== MtN19 (P0666G10.103) in Oryza sativa [B9EYH3] ==

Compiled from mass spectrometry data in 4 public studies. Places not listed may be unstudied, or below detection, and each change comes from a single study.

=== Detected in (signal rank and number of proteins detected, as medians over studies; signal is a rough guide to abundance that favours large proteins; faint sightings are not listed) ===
seedling  rank 1800 of 4200 (1 study)
leaf  rank 3600 of 7800 (3 studies, 2600 to 4000)
seed  rank 3500 of 6000 (1 study)